Plasma metabolites after 8 weeks of endurance training versus sedentary control in male F344 rats

Male Fischer 344 rats, six months old at the start, trained on a treadmill five days a week for 8 weeks at roughly 70% of maximal oxygen uptake. Duration and intensity rose progressively until the final weeks. Age-matched controls from the same cohort were placed on a stationary treadmill on the same schedule. Plasma was profiled by untargeted reversed-phase LC-MS in positive ion mode.

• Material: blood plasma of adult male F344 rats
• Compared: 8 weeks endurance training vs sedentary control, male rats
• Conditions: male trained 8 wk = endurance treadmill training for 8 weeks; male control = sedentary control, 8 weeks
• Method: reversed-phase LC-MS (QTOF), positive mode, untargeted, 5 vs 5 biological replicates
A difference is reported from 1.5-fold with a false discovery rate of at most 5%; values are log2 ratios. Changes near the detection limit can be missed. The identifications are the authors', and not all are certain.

Of 138 compounds tested, 1 was higher and 1 lower in “male trained 8 wk” than in “male control”.

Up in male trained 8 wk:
{"molecule": "SM 35:1;O2", "log2 ratio": "+0.6", "same direction in": "5/5"}

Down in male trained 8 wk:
{"metabolite": "Kynurenine", "log2 ratio": -1.1, "same direction in": "5/5"}

Kynurenine, the first product of tryptophan breakdown along the kynurenine pathway, is lower in trained males. This fits the view that endurance-trained skeletal muscle converts kynurenine to kynurenic acid more actively.